## Zinc finger protein 132 (ZNF132), Homo sapiens [P52740]

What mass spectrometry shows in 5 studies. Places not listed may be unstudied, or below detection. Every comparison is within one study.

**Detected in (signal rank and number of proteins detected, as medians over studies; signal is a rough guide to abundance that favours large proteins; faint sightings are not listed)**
LGG275 astrocytoma cells: no. 1000 of 5300 (1 study)
KCNR cells: no. 3800 of 8700 (1 study)
MAST109 cells: no. 4600 of 8700 (1 study)
Mast97 cells: no. 5100 of 8700 (1 study)
Merkel cell carcinoma xenograft tumor (Homo sapiens with Mus musculus): no. 7200 of 11000 (1 study)

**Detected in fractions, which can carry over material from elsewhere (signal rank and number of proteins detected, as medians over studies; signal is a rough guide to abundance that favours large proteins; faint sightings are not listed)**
HEK293T cells, microsomes: no. 1400 of 5600 (1 study)

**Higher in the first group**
WEHI-092 (10 µM, 6 h) vs DMSO [human DLD-1 colorectal cancer cells]: quantified only in WEHI-092 6 h (n=5)

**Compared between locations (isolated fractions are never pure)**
CD44-negative GLAST-negative oligodendrocyte-like cells vs CD44-positive GLAST-positive astrocyte-like cells [sorted cells of the IDH1-mutant astrocytoma-derived line LGG275 after growth factor withdrawal]: 2-fold higher (n=3)